## VIT_08s0032g01020, MD-2-related lipid-recognition domain-containing protein in Vitis vinifera

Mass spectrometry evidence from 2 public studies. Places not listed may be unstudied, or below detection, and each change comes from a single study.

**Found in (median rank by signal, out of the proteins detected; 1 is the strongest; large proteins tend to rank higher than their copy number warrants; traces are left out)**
- leaf petiole: #500 of 3900 (1 study)
- leaf petiole (Vitis vinifera with Grapevine red blotch virus): #600 of 4000 (1 study)
- berry mesocarp: #590 of 1400 (1 study)
- leaf: #900 of 2900 (1 study)
- leaf (Vitis vinifera with Grapevine red blotch virus): #970 of 3000 (1 study)
- young leaf (Vitis vinifera with Grapevine red blotch virus): #1000 of 2400 (1 study)
- young leaf: #1100 of 2400 (1 study)

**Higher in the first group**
- post-veraison vs veraison [berry mesocarp of Niagara Rosada grapevine]: 2.4x (n=3)

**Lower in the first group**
- veraison vs pre-veraison [berry mesocarp of Niagara Rosada grapevine]: 2.1x (n=3)